# Homo sapiens HLX – H2.0-like homeobox protein

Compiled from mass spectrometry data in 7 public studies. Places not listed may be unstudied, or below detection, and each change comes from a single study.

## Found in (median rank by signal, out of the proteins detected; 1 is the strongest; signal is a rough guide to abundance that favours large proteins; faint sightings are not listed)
D283 Med cells [rank 3700 of 9600 (1 study)]
HEK293T cells [rank 5100 of 7600 (1 study)]

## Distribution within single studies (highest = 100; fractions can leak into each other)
SUP-B15 cells 100, MHH-CALL-3 cells 79, Kasumi-10 cells 60, RCH-ACV cells 55, down to Jurkat cells 7

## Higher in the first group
8 uM Bortezomib (4 h) vs untreated, proliferative cells, in human IMR90 lung fibroblasts: quantified only in Prolif. + Bortezomib (n=4)

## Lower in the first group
long-term estrogen-deprived (LTED) vs parental, both serum-starved and unstimulated, in human MCF7 breast cancer cells: quantified only in parental 0 min (n=3)
MVA infection (12 h) vs mock-infected (12 h), in PMA-differentiated human THP-1 macrophages: 2.2x (n=2)
MVA infection with cytosine arabinoside (12 h) vs mock-infected (12 h), in PMA-differentiated human THP-1 macrophages: 1.8x (n=2)

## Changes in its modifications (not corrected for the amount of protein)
S477 phosphorylation (Q14774): 10% serum (10 min) vs untreated, in human cardiac myocytes (HCM) in culture: 1.7x lower (n=4)
T96 phosphorylation (Q14774): 10% serum (10 min) vs untreated, in human ML-1 cells: 5.8x lower (n=4)